Canis lupus HEXB (Beta-N-acetylhexosaminidase)

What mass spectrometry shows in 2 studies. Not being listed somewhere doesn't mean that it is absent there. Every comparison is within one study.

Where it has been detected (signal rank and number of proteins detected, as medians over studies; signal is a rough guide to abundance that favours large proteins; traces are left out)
  endothelial colony-forming cells  #460 of 7200 (1 study)
  cerebrospinal fluid  #450 of 1000 (1 study)

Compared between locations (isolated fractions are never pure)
  pooled cerebrospinal fluid from dogs | SEC fraction 3 vs SEC fraction 5 | 17× lower (n=3)